## ddlA (D-alanine--D-alanine ligase A), Pseudomonas aeruginosa

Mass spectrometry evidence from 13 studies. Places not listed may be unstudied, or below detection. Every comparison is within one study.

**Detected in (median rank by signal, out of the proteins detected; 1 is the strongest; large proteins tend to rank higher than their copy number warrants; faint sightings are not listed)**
- pellicle biofilm; no. 780 of 1800 (1 study)
- cultured cells (Pseudomonas aeruginosa with Pseudomonas phage WCHPA-P1); no. 1200 of 3400 (1 study)
- cultured cells; no. 1200 of 2800 (11 studies, middle half 950 to 1400)
- cultured cells (Pseudomonas aeruginosa with Pseudomonas phage phiKZ); no. 1800 of 3000 (2 studies, 1400 to 2200)

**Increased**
- hydrogen peroxide (2 h) vs untreated 2 h control — Pseudomonas aeruginosa clinical isolate LESB58 grown in cation-adjusted Mueller-Hinton broth — 1.9-fold (n=4)
- oxaborole-resistant mutant 5 vs wild type — Pseudomonas aeruginosa cultured in LB medium to early stationary phase — 2.3-fold (n=4)
- oxaborole-resistant mutant 7 vs wild type — Pseudomonas aeruginosa cultured in LB medium to early stationary phase — 2.3-fold (n=4)
- oxaborole-resistant mutant 10 vs wild type — Pseudomonas aeruginosa cultured in LB medium to early stationary phase — 2-fold (n=4)
- oxaborole-resistant mutant 11 vs wild type — Pseudomonas aeruginosa cultured in LB medium to early stationary phase — 2-fold (n=4)

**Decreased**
- carbenicillin (4 h) vs untreated 4 h control — Pseudomonas aeruginosa clinical isolate LESB58 grown in cation-adjusted Mueller-Hinton broth — 2.8-fold (n=4)